# Uncharacterized protein (ACTR1B) in Cavia porcellus [A0A286XG41]

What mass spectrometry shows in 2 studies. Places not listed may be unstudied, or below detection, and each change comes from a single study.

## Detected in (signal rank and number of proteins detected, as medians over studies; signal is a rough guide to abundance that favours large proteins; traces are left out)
- cochlea | #910 of 1300 (1 study)
- retina | #3700 of 6600 (1 study)
- sclera | #3600 of 6100 (1 study)
- choroid | #4400 of 6700 (1 study)